ampC (Beta-lactamase) in Pseudomonas aeruginosa

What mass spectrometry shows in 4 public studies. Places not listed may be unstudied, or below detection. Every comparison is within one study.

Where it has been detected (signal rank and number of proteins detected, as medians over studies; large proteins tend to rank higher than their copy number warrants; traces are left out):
* cultured cells (Pseudomonas aeruginosa with Pseudomonas phage WCHPA-P1) | #610 of 3400 (1 study)

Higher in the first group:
* pan-drug resistant chronic isolates vs antibiotic-sensitive wild-type isolates, in trypsin-shaved surface proteins of Pseudomonas aeruginosa clinical isolates from cystic fibrosis airways: 10x (n=7)
* hydrogen peroxide (2 h) vs untreated 2 h control, in Pseudomonas aeruginosa clinical isolate LESB58 grown in cation-adjusted Mueller-Hinton broth: 4.8x (n=4)
* carbenicillin (4 h) vs untreated 4 h control, in Pseudomonas aeruginosa clinical isolate LESB58 grown in cation-adjusted Mueller-Hinton broth: 99x (n=4)
* piperacillin (4 h) vs untreated 4 h control, in Pseudomonas aeruginosa clinical isolate LESB58 grown in cation-adjusted Mueller-Hinton broth: 8.9x (n=4)
* nutrient-replete growth vs 48 h nitrogen starvation, in Pseudomonas aeruginosa UCBPP-PA14 cells in MOPS minimal medium: 7.4x (n=4)